Title: Tb927.11.14910 protein phosphatase 2C, putative in Trypanosoma brucei

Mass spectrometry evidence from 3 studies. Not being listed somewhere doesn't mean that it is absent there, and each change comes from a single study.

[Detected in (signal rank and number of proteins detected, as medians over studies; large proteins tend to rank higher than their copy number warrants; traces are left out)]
* cultured cells	no. 2100 of 3700 (2 studies, 1900 to 2200)
* bloodstream form	no. 2500 of 3900 (1 study)

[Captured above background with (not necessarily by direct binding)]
* CARP3-BirA* proximity labelling vs control, in streptavidin pull-downs from Trypanosoma brucei bloodstream forms: quantified only in CARP3-BirA* (n=3)